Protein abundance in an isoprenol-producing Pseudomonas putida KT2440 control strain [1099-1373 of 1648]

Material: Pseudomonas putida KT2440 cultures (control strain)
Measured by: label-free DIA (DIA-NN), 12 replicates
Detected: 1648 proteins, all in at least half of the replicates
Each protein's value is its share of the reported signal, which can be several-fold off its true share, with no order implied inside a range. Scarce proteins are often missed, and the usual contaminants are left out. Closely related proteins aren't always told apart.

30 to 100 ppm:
gene,protein_id,protein_name
aapM,Q88NB3,
anmK,Q88QQ4,Anhydro-N-acetylmuramic acid kinase
aotP,Q88R51,Arginine/ornithine transport ATP-binding protein AotP
argC2,P59308,N-acetyl-gamma-glutamyl-phosphate reductase 2
argE,Q88CJ5,Acetylornithine deacetylase
aroK,Q88CV1,Shikimate kinase
aspA,Q88C45,Aspartate ammonia-lyase
betT-III,Q88FX0,Choline/carnitine/betaine transporter BetTC
bglX,Q88N13,Periplasmic beta-glucosidase
bioA,Q88D44,Adenosylmethionine-8-amino-7-oxononanoate aminotransferase
bkdA1,Q88EQ2,
bkdA2,Q88EQ1,
braG,Q88NR8,
cmaX,Q88L50,CmaX protein
coaE,Q88Q65,Dephospho-CoA kinase
copB,Q88C04,
creA,Q88Q06,
dnaE,Q88MG5,
dppD,Q88PH1,ABC-type dipeptide transporter
dusA,Q88KX0,tRNA-dihydrouridine(20/20a) synthase
fadE,Q88LN6,Acyl-coenzyme A dehydrogenase
fdoH,Q88QK1,Formate dehydrogenase iron-sulfur subunit
fliM,Q88EU5,Flagellar motor switch protein FliM
folM,Q88E36,Dihydromonapterin reductase
ftsX,Q88CS1,Cell division protein FtsX
gcvP2,Q88CI9,Glycine dehydrogenase (decarboxylating) 2
glnD,Q88MI2,Bifunctional uridylyltransferase/uridylyl-removing enzyme
gmhA,Q88N89,Phosphoheptose isomerase
gpx,Q88LQ5,Glutathione peroxidase
gstB,Q88LN5,Glutathione S-transferase reducing arsenate to arsenite
hemH,Q88PV4,Ferrochelatase
hflD,Q88FR8,High frequency lysogenization protein HflD homolog
hscB,Q88PK5,Co-chaperone protein HscB homolog
htpX,Q88LQ8,Protease HtpX
iscA,Q88PK6,Iron-binding protein IscA
iscX,Q88PK2,Donor of Fe2+ and regulator of cysteine desulfurase activity
kdtA,Q88D99,
lolB,Q88PX4,Outer-membrane lipoprotein LolB
lolD,Q88KY4,Lipoprotein-releasing system ATP-binding protein LolD
lolE,Q88KY3,"Lipoprotein releasing system, permease protein"
lrp,Q88CB0,Leucine-responsive regulatory protein
mgtE,Q88EJ1,Magnesium transporter MgtE
mioC,Q88E40,
mnmE,P0A175,tRNA modification GTPase MnmE
moeB,Q88PW3,Molybdopterin-synthase adenylyltransferase
mreC,Q88PB6,Cell shape-determining protein MreC
nfuA,Q88KB2,Fe/S biogenesis protein NfuA
nlpD,Q88ME9,
oprB-III,Q88GZ5,Carbohydrate-selective porin
panB,Q88DW9,3-methyl-2-oxobutanoate hydroxymethyltransferase
pcm,Q88MF0,Protein-L-isoaspartate O-methyltransferase
pdxB,Q88L20,Erythronate-4-phosphate dehydrogenase
phoU,Q88C58,Phosphate-specific transport system accessory protein PhoU
pilH,Q88D37,Protein PilH
plpB,Q88CL5,NLPA lipoprotein
pncB,Q88DF7,Nicotinate phosphoribosyltransferase
pncC,Q88ME5,NMN amidohydrolase
potI,Q88CK3,
PP_0020,Q88RV9,Uncharacterized protein
PP_0063,Q88RR6,Lipid A biosynthesis lauroyl acyltransferase
PP_0085,Q88RP4,DUF883 domain-containing protein
PP_0140,Q88RI9,Mce/MlaD domain-containing protein
PP_0166,Q88RG4,Membrane fusion protein (MFP) family protein
PP_0173,Q88RF7,Transcriptional factor-related protein
PP_0333,Q88R01,Retropepsin-like aspartic endopeptidase domain-containing protein
PP_0412,Q88QS6,"Polyamine ABC transporter, periplasmic polyamine-binding protein"
PP_0512,Q88QI1,Lipoprotein
PP_0544,Q88QF0,Ethanolamine transporter
PP_0576,Q88QB8,Lipoprotein
PP_0742,Q88PV6,Renalase
PP_0747,Q88PV1,Hypoxanthine-guanine phosphoribosyltransferase
PP_0765,Q88PT3,Adhesin
PP_0769,Q88PS9,histidine kinase
PP_0772,Q88PS6,Metallo-beta-lactamase family protein
PP_0797,Q88PQ1,DUF2383 domain-containing protein
PP_0859,Q88PJ1,Omega-amidase YafV
PP_0886,Q88PG4,DUF541 domain-containing protein
PP_0893,Q88PF7,ThiJ/PfpI family protein
PP_0914,Q88PD6,cyclic-guanylate-specific phosphodiesterase
PP_0939,Q88PB1,Carbon-nitrogen hydrolase family protein
PP_1058,Q88NZ5,peptidoglycan glycosyltransferase
PP_1087,Q88NW6,"Outer membrane protein, OmpA family"
PP_1209,Q88NJ8,Cold-shock protein
PP_1214,Q88NJ3,Probable transcriptional regulatory protein PP_1214
PP_1232,Q88NH7,Putative beta-barrel assembly-enhancing protease
PP_1246,Q88NG3,Uncharacterized protein
PP_1274,Q88ND8,"Oxidoreductase, short-chain dehydrogenase/reductase family"
PP_1359,Q88N57,Membrane protein FxsA
PP_1488,Q88MT0,Methyl-accepting chemotaxis transducer
PP_1519,Q88MQ1,Lipoprotein
PP_1816,Q88LW1,"Alcohol dehydrogenase, zinc-containing"
PP_1822,Q88LV5,GST N-terminal domain-containing protein
PP_1838,Q88LT9,Sulfatase N-terminal domain-containing protein
PP_1898,Q88LN1,MotA/TolQ/ExbB proton channel family protein
PP_1901,Q88LM8,UPF0434 protein PP_1901
PP_1971,Q88LG2,DUF1285 domain-containing protein
PP_2006,Q88LC9,Protein OrfX2/OrfX3/P47 domain-containing protein
PP_2129,Q88L08,MOSC domain-containing protein
PP_2138,Q88L00,DUF1653 domain-containing protein
PP_2305,Q88KI5,PNPLA domain-containing protein
PP_2309,Q88KI1,Terminase
PP_2449,Q88K43,SPOR domain-containing protein
PP_2536,Q88JW1,Glutathione S-transferase family protein
PP_2583,Q88JR6,"Acetyltransferase, GNAT family"
PP_2664,Q88JI5,histidine kinase
PP_2669,Q88JI0,Outer membrane protein
PP_2867,Q88IY2,Pyridine nucleotide-disulphide oxidoreductase family protein
PP_3100,Q88I99,Type VI secretion protein
PP_3128,Q88I73,non-specific protein-tyrosine kinase
PP_3135,Q88I66,Glycosyl transferase
PP_3139,Q88I62,"Glycosyl transferase, group 1 family protein"
PP_3140,Q88I61,"Glycosyl transferase, group 2 family protein"
PP_3384,Q88HH4,Gluconate 2-dehydrogenase gamma subunit
PP_3527,Q88H38,"Transcriptional regulator, TetR family"
PP_3547,Q88H18,"2,3-dihydroxy-2,3-dihydro-p-cumate dehydrogenase"
PP_3680,Q88GP0,OLD protein-like TOPRIM domain-containing protein
PP_3758,Q88GG6,histidine kinase
PP_3806,Q88GB8,"Hydrolase, isochorismatase family"
PP_3825,Q88GA0,DUF1883 domain-containing protein
PP_3901,Q88G25,DUF1654 domain-containing protein
PP_3997,Q88FT5,Glycosyl transferase
PP_4277,Q88F22,"Transcriptional regulator, GntR family"
PP_4293,Q88F07,Nucleoside-specific outer membrane channel protein Tsx
PP_4316,Q88EY4,D-isomer specific 2-hydroxyacid dehydrogenase family protein
PP_4334,Q88EW8,ParA family protein
PP_4364,Q88ET9,Anti-sigma F factor antagonist
PP_4470,Q88EJ2,Transcriptional regulator (Arc domain-containing)
PP_4555,Q88EB1,YCII-related domain-containing protein
PP_4562,Q88EA4,Uncharacterized protein
PP_4633,Q88E35,SMc04008-like domain-containing protein
PP_4692,Q88DX6,Aminotransferase
PP_4732,Q88DT7,Coenzyme Q-binding protein COQ10 START domain-containing protein
PP_4817,Q88DK8,MaoC domain protein
PP_4819,Q88DK6,Zinc finger/thioredoxin putative domain-containing protein
PP_4923,Q88DA4,Outer membrane efflux protein
PP_4939,Q88D88,Glycosyltransferase family 2 protein
PP_4940,Q88D87,Glycosyltransferase
PP_4954,Q88D73,Uncharacterized protein
PP_5023,Q88D06,Putative glutamine transport system permease protein GlnP
PP_5090,Q88CU0,Cell division protein
PP_5212,Q88CG9,"Oxidoreductase, iron-sulfur-binding"
PP_5273,Q88CA8,Oxidoreductase
PP_5279,Q88CA2,(S)-ureidoglycine aminohydrolase cupin domain-containing protein
PP_5354,Q88C29,Cell wall assembly protein
PP_5378,Q88C05,Metal-binding protein
psd,Q88DB9,Phosphatidylserine decarboxylase proenzyme
pta,Q88PS4,Phosphate acetyltransferase
pucL,Q88F12,2-oxo-4-hydroxy-4-carboxy-5-ureidoimidazoline decarboxylase
ribF,Q88Q93,Riboflavin biosynthesis protein
rimM,Q88MV5,Ribosome maturation factor RimM
rlmE,Q88DV0,Ribosomal RNA large subunit methyltransferase E
rlmG,Q88E20,Ribosomal RNA large subunit methyltransferase G
rnd,Q88E75,Ribonuclease D
rnk,Q88CF8,Regulator of nucleotide diphosphokinase
rubB,Q88C69,
sbcB,Q88N51,Exodeoxyribonuclease I
surE,Q88MF1,5'-nucleotidase SurE
thiO,Q88Q83,Glycine oxidase
trmJ,Q88PL1,tRNA (cytidine/uridine-2'-O-)-methyltransferase TrmJ
ttcA,Q88MD2,tRNA-cytidine(32) 2-sulfurtransferase
ubiF,Q88CI4,
ubiK,Q88CE6,Ubiquinone biosynthesis accessory factor UbiK
waaP,Q88QZ0,Lipopolysaccharide core heptose(I) kinase
wrbA,Q88MC9,
xseB,Q88QG5,Exodeoxyribonuclease 7 small subunit
ycfH,Q88LG6,tRNA D-aminoacylase
ydcS,Q88MT2,"Polyamine ABC transporter, periplasmic polyamine-binding protein"
yehW,Q88PI1,Osmoprotectant ABC transporter permease subunit
yfiH,Q88Q72,Purine nucleoside phosphorylase
ypfJ,Q88E11,Zinc metalloprotease
yqeF,Q88E32,Acetyl-CoA acetyltransferase
yrpB,Q88G98,Nitronate monooxygenase

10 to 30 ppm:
gene,protein_id,description
actP-I,Q88M32,Cation/acetate symporter ActP
aspC,Q88GK0,
astB,Q88EI5,N-succinylarginine dihydrolase
bolA,Q88M18,DNA-binding transcriptional dual regulator
cioA,Q88E17,"Ubiquinol oxidase subunit I, cyanide insensitive"
cobI,Q88DJ8,Precorrin-2 C(20)-methyltransferase
curA,Q88K17,NADPH-dependent curcumin/dihydrocurcumin reductase
dadX,Q88CB2,"Alanine racemase, catabolic"
dctD-II,Q88NY7,C4-dicarboxylate transport transcriptional regulatory protein
dpkA,Q88GX6,Delta(1)-pyrroline-2-carboxylate/Delta(1)-piperideine-2-carboxylate reductase
dsrE,Q88FT9,
epd,Q88D63,Erythrose-4-phosphate dehydrogenase
erpA,Q88QQ5,Iron-sulfur cluster insertion protein ErpA
flgK,Q88ES2,Flagellar hook-associated protein 1
hemA,Q88PW6,Glutamyl-tRNA reductase
hprA,Q88PT6,Glycerate dehydrogenase
ispA,Q88QG6,Farnesyl diphosphate synthase
ispF,Q88MF3,"2-C-methyl-D-erythritol 2,4-cyclodiphosphate synthase"
kgtP,Q88N16,Alpha-ketoglutarate permease
kguT,Q88HI0,"2-ketogluconate transporter, putative"
lpxD,Q88MH0,UDP-3-O-acylglucosamine N-acyltransferase
mazG,Q88MB7,Nucleoside triphosphate pyrophosphohydrolase
mdtA,Q88GY1,Multidrug efflux transport system-putative membrane fusion protein
metW,Q88CT2,Methionine biosynthesis protein MetW
minC,Q88M41,Probable septum site-determining protein MinC
mltB,Q88DM0,Membrane-bound lytic murein transglycosylase B
mnaT,Q88DH9,L-methionine sulfoximine/L-methionine sulfone acetyltransferase
murU,Q88QT2,N-acetylmuramate alpha-1-phosphate uridylyltransferase
mutM,Q88CQ5,Formamidopyrimidine-DNA glycosylase
nadK,Q88LC3,NAD kinase
nudJ,Q88FS0,Phosphatase NudJ
osmC,Q88RP0,"Stress-induced peroxiredoxin, lipoyl-dependent peroxidase"
paaH,Q88GG9,
pcaB,Q88N37,"3-carboxy-cis,cis-muconate cycloisomerase"
pdxA,Q88QT5,4-hydroxythreonine-4-phosphate dehydrogenase
pdxH,Q88NS5,Pyridoxine/pyridoxamine 5'-phosphate oxidase
phhB,Q88EH2,Pterin-4-alpha-carbinolamine dehydratase
phnX,Q88KT1,Phosphonoacetaldehyde hydrolase
pilJ,Q88D39,Protein PilJ
ppiA,Q88EC5,Peptidyl-prolyl cis-trans isomerase
PP_0058,Q88RS1,1-acyl-sn-glycerol-3-phosphate acyltransferase
PP_0288,Q88R46,Oxalate/formate antiporter
PP_0346,Q88QY8,Heptose kinase WapQ
PP_0521,Q88QH2,Uncharacterized protein
PP_0790,Q88PQ8,Inner membrane protein AmpE
PP_0919,Q88PD1,ATPase
PP_0983,Q88P70,LPS export ABC transporter permease LptG
PP_1013,Q88P40,histidine kinase
PP_1026,Q88P27,"Peptidase, M23/M37 family"
PP_1078,Q88NX5,"ABC transporter, ATP-binding protein"
PP_1202,Q88NK5,Phosphatidylglycerol lysyltransferase
PP_1510,Q88MR0,Carboxyvinyl-carboxyphosphonate phosphorylmutase
PP_1523,Q88MP7,Uncharacterized protein
PP_1549,Q88MM2,"Transcriptional regulator, Cro/CI family"
PP_1631,Q88ME2,AMP nucleosidase
PP_1686,Q88M88,Glutathione peroxidase
PP_1832,Q88LU5,Oxidase
PP_1968,Q88LG5,TetR family transcriptional regulator
PP_2294,Q88KJ6,Uncharacterized protein
PP_2306,Q88KI4,Lipoprotein
PP_2307,Q88KI3,CHAD domain-containing protein
PP_2354,Q88KD6,histidine kinase
PP_2355,Q88KD5,Response regulator receiver protein
PP_2361,Q88KC9,Chaperone protein
PP_2474,Q88K19,Glutathione S-transferase family protein
PP_2678,Q88JH1,Hydrolase
PP_2739,Q88JB0,Sensory box protein
PP_2794,Q88J55,"Oxidoreductase, short chain dehydrogenase/reductase family"
PP_2930,Q88IR9,L-serine ammonia-lyase
PP_3127,Q88I74,Exopolysaccharide transport protein
PP_3148,Q88I53,Glutamine synthetase
PP_3174,Q88I28,Oxidoreductase
PP_3186,Q88I16,Aminopyrimidine aminohydrolase
PP_3491,Q88H70,3-hydroxyisobutyryl-CoA hydrolase
PP_3509,Q88H56,Bleomycin resistance protein
PP_3706,Q88GL5,ATP-grasp fold RimK-type domain-containing protein
PP_3761,Q88GG3,histidine kinase
PP_3834,Q88G91,non-specific serine/threonine protein kinase
PP_3988,Q88FU4,ATP-binding protein
PP_4268,Q88F31,Nucleoid-associated protein PP_4268
PP_4362,Q88EU1,HPt domain-containing protein
PP_4488,Q88EH5,DUF2790 domain-containing protein
PP_4643,Q88E25,Xanthine/uracil permease family protein
PP_4834,Q88DJ1,SPFH domain/Band 7 family protein
PP_4949,Q88D78,"Peptidase, TldD/PmbA family"
PP_5114,Q88CR6,Ribosomal RNA small subunit methyltransferase D
PP_5154,Q88CM6,D-2-hydroxyglutarate dehydrogenase
PP_5350,Q88C33,"Transcriptional regulator, RpiR family"
PP_5392,Q88BZ1,Beta-propeller fold lactonase family protein
prmC,Q88PW4,Release factor glutamine methyltransferase
queD,Q88KE9,"6-carboxy-5,6,7,8-tetrahydropterin synthase"
queF,Q88KX9,NADPH-dependent 7-cyano-7-deazaguanine reductase
rbsB,Q88K38,"Ribose ABC transporter, periplasmic ribose-binding subunit"
ribE,Q88QH8,Riboflavin synthase
rseP,Q88MH3,Zinc metalloprotease
ruvB,Q88NJ0,Holliday junction branch migration complex subunit RuvB
sdhE,Q88MZ4,FAD assembly factor SdhE
selD,P59392,"Selenide, water dikinase"
tdcG-II,Q88P66,L-serine dehydratase
tpm,Q88LQ9,Thiopurine S-methyltransferase
trxC,Q88CW1,Thioredoxin 2
tsaB,Q88MR3,tRNA threonylcarbamoyladenosine biosynthesis protein TsaB
tsaC,Q88RQ9,Threonylcarbamoyl-AMP synthase